Whole-cell proteome of the Akkermansia muciniphila type strain Muc(T) grown on mucin (1 to 373 of 1494)

The type strain of Akkermansia muciniphila, Muc(T) (ATCC BAA-835), is the reference isolate of this mucin-degrading gut bacterium. Cells were grown anaerobically in porcine gastric mucin medium and harvested in early logarithmic and early stationary phase, and the two phases are pooled here. As this strain reaches stationary phase, its lipid A increasingly carries phosphoethanolamine, a modification tied to tolerance of antimicrobial peptides such as colistin.

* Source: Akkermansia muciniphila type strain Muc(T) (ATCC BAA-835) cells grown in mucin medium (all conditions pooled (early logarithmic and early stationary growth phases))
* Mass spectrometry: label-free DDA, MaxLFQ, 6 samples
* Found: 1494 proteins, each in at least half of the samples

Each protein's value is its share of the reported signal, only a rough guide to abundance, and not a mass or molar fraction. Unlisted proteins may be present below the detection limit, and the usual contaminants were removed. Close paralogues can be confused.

| gene | name | share (ppm) |
| --- | --- | --- |
| tuf | Elongation factor Tu | 44000 |
| acpP | Acyl carrier protein | 33000 |
| Amuc_1417 | Glyceraldehyde-3-phosphate dehydrogenase | 32000 |
| groEL | Chaperonin GroEL | 16000 |
| rplL | Large ribosomal subunit protein bL12 | 15000 |
| Amuc_2013 | O-acetylhomoserine/O-acetylserine sulfhydrylase | 13000 |
| Amuc_1896 | Histone family protein DNA-binding protein | 12000 |
| Amuc_1902 | NIF system FeS cluster assembly NifU N-terminal domain-containing protein | 11000 |
| rplJ | Large ribosomal subunit protein uL10 | 11000 |
| rplC | Large ribosomal subunit protein uL3 | 10000 |
| pckG | Phosphoenolpyruvate carboxykinase | 10000 |
| rplB | Large ribosomal subunit protein uL2 | 8000 |
| rplO | Large ribosomal subunit protein uL15 | 7800 |
| rpsM | Small ribosomal subunit protein uS13 | 7200 |
| Amuc_0362 | Uncharacterized protein | 6800 |
| fusA | Elongation factor G | 6800 |
| rplM | Large ribosomal subunit protein uL13 | 6800 |
| rpsD | Small ribosomal subunit protein uS4 | 6600 |
| Amuc_0281 | Histone family protein DNA-binding protein | 6400 |
| rplI | Large ribosomal subunit protein bL9 | 6300 |
| rpsE | Small ribosomal subunit protein uS5 | 6200 |
| Amuc_0590 | ROK family protein | 6000 |
| Amuc_2014 | Cysteine synthase | 5900 |
| Amuc_0247 | 30S ribosomal protein S1 | 5900 |
| nagB | Glucosamine-6-phosphate deaminase | 5900 |
| rpsH | Small ribosomal subunit protein uS8 | 5800 |
| pgk | Phosphoglycerate kinase | 5700 |
| rpsS | Small ribosomal subunit protein uS19 | 5300 |
| rpsK | Small ribosomal subunit protein uS11 | 5200 |
| rplF | Large ribosomal subunit protein uL6 | 5100 |
| rplS | Large ribosomal subunit protein bL19 | 5000 |
| Amuc_0147 | Thioredoxin domain | 5000 |
| rplY | Large ribosomal subunit protein bL25 | 5000 |
| rplQ | Large ribosomal subunit protein bL17 | 4900 |
| Amuc_1974 | Pyruvate, phosphate dikinase | 4900 |
| rpsC | Small ribosomal subunit protein uS3 | 4900 |
| rplE | Large ribosomal subunit protein uL5 | 4800 |
| rpmB | Large ribosomal subunit protein bL28 | 4700 |
| tsf | Elongation factor Ts | 4700 |
| Amuc_1098 | Type II and III secretion system protein | 4700 |
| rpmI | Large ribosomal subunit protein bL35 | 4600 |
| rplA | Large ribosomal subunit protein uL1 | 4500 |
| mdh | Malate dehydrogenase | 4400 |
| rpsJ | Small ribosomal subunit protein uS10 | 4400 |
| Amuc_0721 | Fructose-bisphosphate aldolase | 4300 |
| Amuc_1430 | 50S ribosomal protein L31 | 4300 |
| groES | Co-chaperonin GroES | 4300 |
| rpsB | Small ribosomal subunit protein uS2 | 4200 |
| Amuc_0200 | Methylmalonyl-CoA epimerase | 4000 |
| rpoA | DNA-directed RNA polymerase subunit alpha | 4000 |
| rplV | Large ribosomal subunit protein uL22 | 4000 |
| rpsL | Small ribosomal subunit protein uS12 | 3900 |
| dnaK | Chaperone protein DnaK | 3900 |
| Amuc_1903 | GGGtGRT protein | 3900 |
| sucC | Succinate--CoA ligase [ADP-forming] subunit beta | 3800 |
| rplR | Large ribosomal subunit protein uL18 | 3600 |
| rpsQ | Small ribosomal subunit protein uS17 | 3600 |
| rpsG | Small ribosomal subunit protein uS7 | 3400 |
| Amuc_0999 | Ribosome hibernation promoting factor | 3300 |
| Amuc_1983 | methylmalonyl-CoA mutase | 3100 |
| rpsI | Small ribosomal subunit protein uS9 | 3100 |
| Amuc_0394 | Prepilin-type N-terminal cleavage/methylation domain-containing protein | 3100 |
| purH | Bifunctional purine biosynthesis protein PurH | 3100 |
| Amuc_1190 | enoyl-[acyl-carrier-protein] reductase | 3100 |
| tpiA | Triosephosphate isomerase | 3000 |
| argG | Argininosuccinate synthase | 3000 |
| Amuc_0985 | succinate dehydrogenase | 3000 |
| rpsO | Small ribosomal subunit protein uS15 | 3000 |
| Amuc_1984 | methylmalonyl-CoA mutase | 2900 |
| purC | Phosphoribosylaminoimidazole-succinocarboxamide synthase | 2900 |
| frr | Ribosome-recycling factor | 2900 |
| rpsN | Small ribosomal subunit protein uS14 | 2900 |
| rplX | Large ribosomal subunit protein uL24 | 2900 |
| Amuc_0235 | Alpha-glucan phosphorylase | 2800 |
| rpsT | Small ribosomal subunit protein bS20 | 2800 |
| rplD | Large ribosomal subunit protein uL4 | 2800 |
| rplN | Large ribosomal subunit protein uL14 | 2700 |
| Amuc_0548 | MotA/TolQ/ExbB proton channel | 2700 |
| Amuc_0866 | Mucin-associated surface protein (MASP) | 2700 |
| pnp | Polyribonucleotide nucleotidyltransferase | 2700 |
| rpmC | Large ribosomal subunit protein uL29 | 2700 |
| Amuc_1321 | Alkyl hydroperoxide reductase/ Thiol specific antioxidant/ Mal allergen | 2600 |
| rplK | Large ribosomal subunit protein uL11 | 2600 |
| Amuc_0017 | Glycosyl hydrolase family 109 protein 1 | 2600 |
| Amuc_1922 | Putative ferredoxin | 2600 |
| rpsU | Small ribosomal subunit protein bS21 | 2600 |
| Amuc_1588 | YlbF family regulator | 2600 |
| tig | Trigger factor | 2600 |
| Amuc_0405 | Outer membrane chaperone Skp (OmpH) | 2600 |
| glyA | Serine hydroxymethyltransferase | 2600 |
| Amuc_0948 | N-acetylglucosamine-6-phosphate deacetylase | 2500 |
| Amuc_0799 | Pyruvate flavodoxin/ferredoxin oxidoreductase domain protein | 2500 |
| Amuc_1656 | Uncharacterized protein | 2500 |
| Amuc_0030 | Aminoglycoside phosphotransferase domain-containing protein | 2400 |
| ilvC | Ketol-acid reductoisomerase (NADP(+)) | 2400 |
| Amuc_1327 | 3-oxoacyl-[acyl-carrier-protein] synthase 2 | 2400 |
| Amuc_0201 | Carboxyl transferase | 2300 |
| rpsP | Small ribosomal subunit protein bS16 | 2300 |
| Amuc_1100 | Uncharacterized protein | 2300 |
| carB | Carbamoyl phosphate synthase large chain | 2300 |
| Amuc_0576 | Peptidase M16 domain protein | 2200 |
| Amuc_1454 | Polymer-forming cytoskeletal protein | 2200 |
| Amuc_0984 | 4Fe-4S ferredoxin iron-sulfur binding domain protein | 2200 |
| Amuc_0029 | NAD-dependent epimerase/dehydratase | 2200 |
| Amuc_1592 | Superoxide dismutase | 2200 |
| Amuc_0535 | Phosphoribosylformylglycinamidine synthase | 2200 |
| Amuc_0031 | Nucleotidyl transferase domain-containing protein | 2100 |
| Amuc_1317 | Polymer-forming cytoskeletal protein | 2100 |
| rpoB | DNA-directed RNA polymerase subunit beta | 2100 |
| kbl | 2-amino-3-ketobutyrate coenzyme A ligase | 2100 |
| Amuc_0127 | Transposase IS3/IS911 family protein | 2100 |
| Amuc_0096 | Transcriptional regulator, TraR/DksA family | 2100 |
| plsX | Phosphate acyltransferase | 2100 |
| Amuc_0094 | Small ribosomal subunit protein bS18 | 2100 |
| guaB | Inosine-5'-monophosphate dehydrogenase | 2000 |
| Amuc_2136 | Beta-hexosaminidase Amuc_2136 | 2000 |
| rplP | Large ribosomal subunit protein uL16 | 2000 |
| Amuc_1642 | Enoyl-[acyl-carrier-protein] reductase | 2000 |
| tdh | L-threonine 3-dehydrogenase | 2000 |
| rpoC | DNA-directed RNA polymerase subunit beta' | 1900 |
| sucD | Succinate--CoA ligase | 1900 |
| prs | Ribose-phosphate pyrophosphokinase | 1900 |
| Amuc_2051 | Glutamate dehydrogenase | 1900 |
| Amuc_0468 | Transcriptional regulator, DeoR family | 1800 |
| Amuc_1229 | Uncharacterized protein | 1800 |
| Amuc_0581 | Meso-diaminopimelate D-dehydrogenase | 1800 |
| gpmI | 2,3-bisphosphoglycerate-independent phosphoglycerate mutase | 1800 |
| lpxC | Multifunctional fusion protein | 1700 |
| Amuc_0904 | Aconitate hydratase | 1700 |
| Amuc_1301 | cysteine synthase | 1700 |
| Amuc_1230 | Chromosome partition protein Smc | 1700 |
| Amuc_1543 | Formate acetyltransferase | 1700 |
| rplW | Large ribosomal subunit protein uL23 | 1600 |
| Amuc_0867 | Peptidase M42 family protein | 1600 |
| Amuc_1125 | UDP-glucose 4-epimerase | 1600 |
| Amuc_0738 | GMP synthase (glutamine-hydrolyzing) | 1600 |
| rpsF | Small ribosomal subunit protein bS6 | 1600 |
| fucI | L-fucose isomerase | 1600 |
| Amuc_0457 | Phosphoribosylformylglycinamidine cyclo-ligase | 1600 |
| Amuc_0631 | assimilatory sulfite reductase (NADPH) | 1500 |
| Amuc_1500 | Polysaccharide deacetylase | 1500 |
| Amuc_1584 | Type II secretion system protein | 1500 |
| fabH | Beta-ketoacyl-[acyl-carrier-protein] synthase III | 1400 |
| cysN | Sulfate adenylyltransferase subunit 1 | 1400 |
| Amuc_0372 | Glutamate decarboxylase | 1400 |
| Amuc_1101 | Cell division protein FtsA | 1400 |
| Amuc_1589 | Aminotransferase | 1400 |
| Amuc_1246 | PA14 domain-containing protein | 1300 |
| cysD | Sulfate adenylyltransferase subunit 2 | 1300 |
| Amuc_1577 | DNA-directed RNA polymerase, omega subunit | 1300 |
| Amuc_1580 | nucleoside-diphosphate kinase | 1300 |
| Amuc_1613 | NADH dehydrogenase (Ubiquinone) 24 kDa subunit | 1300 |
| Amuc_0703 | Alanine--glyoxylate transaminase | 1300 |
| Amuc_0206 | Succinate CoA transferase | 1300 |
| aspS | Aspartate--tRNA(Asp/Asn) ligase | 1300 |
| nusG | Transcription termination/antitermination protein NusG | 1300 |
| Amuc_1774 | glycine--tRNA ligase | 1300 |
| Amuc_1705 | Endoribonuclease L-PSP | 1300 |
| Amuc_0790 | O-acetylhomoserine/O-acetylserine sulfhydrylase | 1300 |
| Amuc_1294 | Sulfite reductase (NADPH) | 1200 |
| Amuc_0745 | Prepilin-type N-terminal cleavage/methylation domain-containing protein | 1200 |
| Amuc_0452 | RNA helicase | 1200 |
| Amuc_0809 | Acetolactate synthase small subunit | 1200 |
| Amuc_2144 | Fumarate hydratase class I | 1200 |
| rpmG | Large ribosomal subunit protein bL33 | 1200 |
| Amuc_0487 | FeS assembly ATPase SufC | 1200 |
| hisG | ATP phosphoribosyltransferase | 1200 |
| thiE | Thiamine-phosphate synthase | 1200 |
| nusA | Transcription termination/antitermination protein NusA | 1200 |
| Amuc_1269 | Thioredoxin reductase | 1200 |
| Amuc_0969 | Galactokinase | 1200 |
| secA | Protein translocase subunit SecA | 1200 |
| Amuc_1970 | Vitamin B12-dependent ribonucleotide reductase | 1100 |
| Amuc_1611 | Ferredoxin | 1100 |
| Amuc_1102 | Uncharacterized protein | 1100 |
| floA | Flotillin-like protein FloA | 1100 |
| adk | Adenylate kinase | 1100 |
| Amuc_0544 | Tetratricopeptide TPR_2 repeat protein | 1100 |
| Amuc_0543 | Tetratricopeptide repeat protein | 1100 |
| Amuc_0155 | Phosphoglucomutase/phosphomannomutase alpha/beta/alpha domain I | 1100 |
| Amuc_0290 | Glycoside hydrolase family 2 sugar binding | 1100 |
| Amuc_1099 | Uncharacterized protein | 1100 |
| Amuc_0824 | beta-galactosidase | 1100 |
| Amuc_1507 | Malonyl CoA-acyl carrier protein transacylase | 1100 |
| rpmA | Large ribosomal subunit protein bL27 | 1100 |
| pgi | Glucose-6-phosphate isomerase | 1100 |
| Amuc_0204 | Sodium ion-translocating decarboxylase, beta subunit | 1100 |
| Amuc_0705 | D-3-phosphoglycerate dehydrogenase | 1100 |
| Amuc_1409 | Uncharacterized protein | 1100 |
| Amuc_1946 | Dihydrodipicolinate synthetase | 1100 |
| Amuc_2103 | Methionine--tRNA ligase | 1100 |
| Amuc_1829 | Class II aldolase/adducin family protein | 1100 |
| atpD | ATP synthase subunit beta | 1100 |
| Amuc_0946 | DJ-1 family protein | 1100 |
| purL | Phosphoribosylformylglycinamidine synthase subunit PurL | 1000 |
| lysS | Lysine--tRNA ligase | 1000 |
| nuoD | NADH-quinone oxidoreductase subunit D | 1000 |
| asd | Aspartate-semialdehyde dehydrogenase | 1000 |
| Amuc_2034 | Methylmalonyl-CoA carboxytransferase | 1000 |
| glnS | Glutamine--tRNA ligase | 1000 |
| Amuc_0148 | Saccharopine dehydrogenase | 1000 |
| rplU | Large ribosomal subunit protein bL21 | 1000 |
| Amuc_2165 | PEP-CTERM protein-sorting domain-containing protein | 1000 |
| gcvT | Aminomethyltransferase | 1000 |
| Amuc_1053 | Outer membrane protein assembly factor BamA | 1000 |
| Amuc_0994 | 3-oxoacyl-[acyl-carrier-protein] reductase | 990 |
| clpB | Chaperone protein ClpB | 990 |
| Amuc_0816 | Beta sliding clamp | 980 |
| efp | Elongation factor P | 980 |
| ilvE | Branched-chain-amino-acid aminotransferase | 980 |
| Amuc_1612 | NADH dehydrogenase (Quinone) | 980 |
| Amuc_0392 | Coagulation factor 5/8 type domain protein | 970 |
| Amuc_1863 | Single-stranded DNA-binding protein | 960 |
| Amuc_1650 | Acetolactate synthase | 940 |
| Amuc_1026 | Peptidyl-prolyl cis-trans isomerase | 940 |
| Amuc_1213 | Uncharacterized protein | 940 |
| pyrG | CTP synthase | 930 |
| Amuc_0970 | SSS sodium solute transporter superfamily | 930 |
| fhs | Formate--tetrahydrofolate ligase | 920 |
| gcvP | Glycine dehydrogenase (decarboxylating) | 920 |
| Amuc_1741 | UTP--glucose-1-phosphate uridylyltransferase | 920 |
| Amuc_1781 | ATPase associated with various cellular activities AAA_3 | 910 |
| leuC | 3-isopropylmalate dehydratase large subunit | 910 |
| thrS | Threonine--tRNA ligase | 900 |
| Amuc_1585 | Type II secretion system protein E | 900 |
| Amuc_0691 | Thioredoxin | 890 |
| rpmJ | Large ribosomal subunit protein bL36 | 890 |
| Amuc_2106 | Malate dehydrogenase (Oxaloacetate-decarboxylating) (NADP(+)) | 880 |
| Amuc_0533 | Uncharacterized protein | 880 |
| proS | Proline--tRNA ligase | 870 |
| purA | Adenylosuccinate synthetase | 860 |
| Amuc_1995 | Tryptophanase | 860 |
| Amuc_0210 | 6-phosphofructokinase | 860 |
| Amuc_1282 | Peptidyl-prolyl cis-trans isomerase | 860 |
| Amuc_0730 | ATP-grasp domain-containing protein | 850 |
| Amuc_2057 | Thioredoxin domain-containing protein | 850 |
| secD | Multifunctional fusion protein | 850 |
| Amuc_0126 | Uncharacterized protein | 850 |
| Amuc_0531 | GreA/GreB family elongation factor | 840 |
| Amuc_1120 | Glycosyl hydrolase | 830 |
| Amuc_0458 | Glutamine amidotransferase class-II | 830 |
| Amuc_0744 | Phospho-2-dehydro-3-deoxyheptonate aldolase | 830 |
| gcvH | Glycine cleavage system H protein | 830 |
| recA | Protein RecA | 820 |
| Amuc_0451 | Sulfatase | 810 |
| Amuc_0886 | Transketolase central region | 810 |
| gatA | Glutamyl-tRNA(Gln) amidotransferase subunit A | 810 |
| ilvD | Dihydroxy-acid dehydratase | 800 |
| Amuc_0694 | HlyD family efflux transporter periplasmic adaptor subunit | 800 |
| serS | Serine--tRNA ligase | 790 |
| Amuc_1599 | Uncharacterized protein | 790 |
| Amuc_0162 | DUF883 domain-containing protein | 790 |
| Amuc_0872 | Acetylornithine and succinylornithine aminotransferase | 780 |
| mreB | Cell shape-determining protein MreB | 780 |
| Amuc_0803 | Coagulation factor 5/8 type domain protein | 780 |
| Amuc_1080 | RNA methyltransferase, TrmH family, group 3 | 770 |
| Amuc_2055 | Rubrerythrin diiron-binding domain-containing protein | 770 |
| Amuc_1297 | Putative substrate-binding protein of aliphatic sulfonate ABC transporter | 770 |
| Amuc_0530 | Transketolase | 770 |
| Amuc_1538 | OsmC family protein | 770 |
| Amuc_1258 | Glutamine synthetase catalytic region | 760 |
| Amuc_0724 | Glucan endo-1,3-beta-D-glucosidase | 760 |
| Amuc_1008 | Glycoside hydrolase family 31 | 760 |
| dapA | 4-hydroxy-tetrahydrodipicolinate synthase | 760 |
| Amuc_1264 | Polyprenyl synthetase | 760 |
| Amuc_0166 | Twitching motility protein | 750 |
| Amuc_2041 | Efflux transporter, RND family, MFP subunit | 750 |
| Amuc_0967 | RNP-1 like RNA-binding protein | 750 |
| rplT | Large ribosomal subunit protein bL20 | 750 |
| Amuc_1704 | Uncharacterized protein | 750 |
| atpA | ATP synthase subunit alpha | 750 |
| folD | Bifunctional protein FolD | 750 |
| Amuc_0025 | Tetratricopeptide TPR_2 repeat protein | 740 |
| Amuc_1686 | Beta-galactosidase | 740 |
| Amuc_1272 | HEAT repeat domain-containing protein | 740 |
| infC | Translation initiation factor IF-3 | 730 |
| pfkA | ATP-dependent 6-phosphofructokinase | 730 |
| Amuc_0513 | Uncharacterized protein | 730 |
| dapB | 4-hydroxy-tetrahydrodipicolinate reductase | 730 |
| Amuc_1769 | Non-specific serine/threonine protein kinase | 720 |
| Amuc_1443 | Tetratricopeptide repeat protein | 720 |
| pheS | Phenylalanine--tRNA ligase alpha subunit | 720 |
| Amuc_1841 | Thioredoxin domain | 710 |
| gmd | GDP-mannose 4,6-dehydratase | 710 |
| ychF | Ribosome-binding ATPase YchF | 710 |
| htpG | Chaperone protein HtpG | 700 |
| Amuc_0052 | Hyalurononglucosaminidase | 700 |
| Amuc_0174 | Uncharacterized protein | 700 |
| Amuc_1965 | Aspartokinase | 700 |
| Amuc_1056 | Ancillary SecYEG translocon subunit/Cell division coordinator CpoB TPR domain-containing protein | 690 |
| argB | Acetylglutamate kinase | 690 |
| Amuc_0857 | Response regulator receiver protein | 670 |
| Amuc_1631 | Carboxyl-terminal protease | 670 |
| Amuc_0059 | ATPase AAA-2 domain protein | 670 |
| Amuc_1941 | Adenylosuccinate lyase | 670 |
| Amuc_0165 | Twitching motility protein | 670 |
| ribBA | Riboflavin biosynthesis protein RibBA | 660 |
| Amuc_1091 | Cytochrome-c peroxidase | 660 |
| infB | Translation initiation factor IF-2 | 660 |
| Amuc_0026 | Glycosyl hydrolase family 98 putative carbohydrate-binding module domain-containing protein | 660 |
| Amuc_0625 | exo-alpha-sialidase | 660 |
| Amuc_0057 | UvrB/UvrC protein | 650 |
| Amuc_0360 | Lipoprotein | 650 |
| Amuc_1911 | Iron-containing alcohol dehydrogenase | 650 |
| bipA | Large ribosomal subunit assembly factor BipA | 650 |
| leuS | Leucine--tRNA ligase | 640 |
| Amuc_0172 | Verru_Chthon cassette protein A | 640 |
| nuoI | NADH-quinone oxidoreductase subunit I | 640 |
| Amuc_1569 | DUF5666 domain-containing protein | 640 |
| Amuc_0670 | Trypsin-like protein serine protease typically periplasmic contain C-terminal PDZ domain-like protein | 640 |
| yidC | Membrane protein insertase YidC | 640 |
| Amuc_0342 | OsmC family protein | 640 |
| trpD | Anthranilate phosphoribosyltransferase | 630 |
| ahcY | Adenosylhomocysteinase | 630 |
| Amuc_1868 | Glycoside hydrolase family 57 | 620 |
| Amuc_0525 | Cycloartenol synthase-like protein | 620 |
| Amuc_0419 | General substrate transporter | 610 |
| Amuc_1714 | Histidinol dehydrogenase | 610 |
| pheT | Phenylalanine--tRNA ligase beta subunit | 610 |
| Amuc_0547 | Biopolymer transporter ExbD | 600 |
| Amuc_2077 | Polysaccharide export protein | 600 |
| Amuc_1770 | Transcriptional regulator, AsnC family | 600 |
| Amuc_0541 | Ribonuclease G | 600 |
| Amuc_0111 | Dihydroorotase, multifunctional complex type | 590 |
| valS | Valine--tRNA ligase | 590 |
| Amuc_0676 | 3-deoxy-8-phosphooctulonate synthase | 590 |
| ileS | Isoleucine--tRNA ligase | 590 |
| Amuc_0203 | Biotin/lipoyl attachment domain-containing protein | 580 |
| thiM | Hydroxyethylthiazole kinase | 580 |
| Amuc_1759 | Peptidase M20 | 580 |
| ispG | 4-hydroxy-3-methylbut-2-en-1-yl diphosphate synthase (flavodoxin) | 580 |
| pyrH | Uridylate kinase | 580 |
| Amuc_0563 | Prepilin-type N-terminal cleavage/methylation domain-containing protein | 570 |
| ffh | Signal recognition particle protein | 570 |
| Amuc_0627 | Peptidase M60 domain-containing protein | 570 |
| Amuc_0459 | RNA polymerase, sigma-24 subunit, ECF subfamily | 570 |
| Amuc_2116 | Alcohol dehydrogenase zinc-binding domain protein | 560 |
| Amuc_2107 | PDZ domain-containing protein | 550 |
| Amuc_2166 | Oxidoreductase domain protein | 550 |
| Amuc_1525 | Prepilin-type N-terminal cleavage/methylation domain-containing protein | 550 |
| hisI | Phosphoribosyl-AMP cyclohydrolase | 550 |
| argS | Arginine--tRNA ligase | 540 |
| Amuc_0523 | KpsF/GutQ family protein | 540 |
| Amuc_0612 | DNA polymerase III delta' subunit | 540 |
| Amuc_0667 | 3-isopropylmalate dehydratase | 540 |
| Amuc_0522 | UBA/THIF-type NAD/FAD binding protein | 530 |
| argC | N-acetyl-gamma-glutamyl-phosphate reductase | 530 |
| Amuc_2070 | Catalase | 530 |
| Amuc_0865 | Rubrerythrin | 530 |
| hldD | ADP-L-glycero-D-manno-heptose-6-epimerase | 530 |
| Amuc_1652 | Phosphatidylserine decarboxylase-related | 530 |
| Amuc_0709 | Probable transcriptional regulatory protein Amuc_0709 | 520 |
| metK | S-adenosylmethionine synthase | 520 |
| arcB | Ornithine carbamoyltransferase | 520 |
| Amuc_1033 | Sulfatase | 520 |
| map | Methionine aminopeptidase | 520 |
| gltX | Glutamate--tRNA ligase | 520 |
| Amuc_1523 | Prepilin-type N-terminal cleavage/methylation domain-containing protein | 520 |
| trpS | Tryptophan--tRNA ligase | 520 |
| alaS | Alanine--tRNA ligase | 510 |
| hisC | Histidinol-phosphate aminotransferase | 510 |
| Amuc_1514 | Peptidase M60 domain-containing protein | 510 |
| Amuc_1603 | DUF3472 domain-containing protein | 510 |
| Amuc_0125 | Lipolytic protein G-D-S-L family | 510 |
| Amuc_2072 | Rubrerythrin | 510 |
| Amuc_0121 | Sulfatase | 510 |
| Amuc_0536 | Uncharacterized protein | 500 |
| leuA | 2-isopropylmalate synthase | 500 |
| thiC | Phosphomethylpyrimidine synthase | 500 |
| Amuc_1924 | beta-N-acetylhexosaminidase | 500 |
| Amuc_1025 | Disulfide bond chaperones of the HSP33 family-like protein | 500 |
| Amuc_1323 | AsmA-like C-terminal domain-containing protein | 500 |
| Amuc_1591 | Cytidyltransferase-related domain protein | 490 |

The most abundant proteins are elongation factor Tu, acyl carrier protein, glyceraldehyde-3-phosphate dehydrogenase, GroEL and ribosomal proteins. Glycolytic enzymes such as phosphoglycerate kinase and fructose-bisphosphate aldolase also rank high, as do two histone-like DNA-binding proteins. Lower in the list are envelope enzymes, among them a Kdo transferase for lipopolysaccharide core assembly and a polysaccharide export protein.